Title: noc4l – Nucleolar complex protein 4 homolog in Danio rerio

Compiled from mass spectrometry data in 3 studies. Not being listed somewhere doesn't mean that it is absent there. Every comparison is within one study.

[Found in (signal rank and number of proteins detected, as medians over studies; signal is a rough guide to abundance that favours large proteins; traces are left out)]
PAC2 cells: rank 2800 of 6400 (1 study)
liver: rank 3000 of 5200 (1 study)
larval trunk: rank 3800 of 5700 (1 study)

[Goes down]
zebrafish PAC2 embryonic cell line cultured cells; day 14 (stationary phase) vs day 8 (exponential phase): 1.5× (n=4)
zebrafish PAC2 embryonic cell line cultured cells; day 28 (late stationary phase) vs day 4 (early exponential phase): 2.3× (n=3)
zebrafish PAC2 embryonic cell line cultured cells; day 18 (early stationary phase) vs day 7 (mid-exponential phase): 2× (n=3)